UspA domain-containing protein (SAUSA300_1652), Staphylococcus aureus [A0A0H2XFW2]

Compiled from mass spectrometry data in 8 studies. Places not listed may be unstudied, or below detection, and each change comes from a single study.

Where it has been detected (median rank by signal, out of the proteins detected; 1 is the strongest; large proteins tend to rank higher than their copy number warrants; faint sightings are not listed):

* cultured cells [no. 170 of 1400 (7 studies, 34 to 250)]

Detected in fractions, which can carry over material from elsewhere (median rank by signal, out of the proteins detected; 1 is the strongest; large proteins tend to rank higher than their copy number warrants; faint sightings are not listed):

* cultured cells, culture medium [no. 220 of 950 (2 studies, 150 to 300)]

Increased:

* cells of Staphylococcus aureus USA300 LAC grown in TSB | 16 h vs 3 h of growth | 1.7× (n=4)
* secreted proteins from Staphylococcus aureus USA300 LAC cultures grown in TSB | 6 h vs 3 h of growth | 2.1× (n=4)
* secreted proteins from Staphylococcus aureus USA300 LAC cultures grown in TSB | 16 h vs 3 h of growth | 4.2× (n=4)